Macaca fascicularis TLN1 Talin 1

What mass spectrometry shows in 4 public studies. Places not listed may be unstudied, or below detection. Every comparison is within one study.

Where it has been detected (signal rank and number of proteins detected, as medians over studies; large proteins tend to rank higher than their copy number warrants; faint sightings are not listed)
spinal cord | no. 210 of 5200 (1 study)
cerebral cortex | no. 490 of 5300 (1 study)
liver | no. 700 of 4300 (1 study)
sperm | no. 850 of 1500 (1 study)

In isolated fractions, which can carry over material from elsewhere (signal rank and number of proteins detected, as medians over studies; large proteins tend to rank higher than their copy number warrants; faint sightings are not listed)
cerebral cortex, synaptosomes | no. 1900 of 7900 (1 study)